Title: SAOUHSC_01249 (Riboflavin biosynthesis protein) in Staphylococcus aureus

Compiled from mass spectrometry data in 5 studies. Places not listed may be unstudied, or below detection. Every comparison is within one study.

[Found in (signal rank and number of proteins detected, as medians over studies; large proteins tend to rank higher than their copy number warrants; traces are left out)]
  cultured cells | #610 of 1500 (5 studies, 310 to 700)

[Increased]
  3.13 µM I16 vs DMSO, stationary phase [Staphylococcus aureus NCTC 8325 cultures in stationary growth phase]: 1.5× (n=3)

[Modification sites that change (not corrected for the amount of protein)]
  T249 phosphorylation (Q2G2Q2): acidic pH 5.5 vs pH 7.4, wild type [Staphylococcus aureus NCTC 8325 cells]: 3.7× higher (n=4)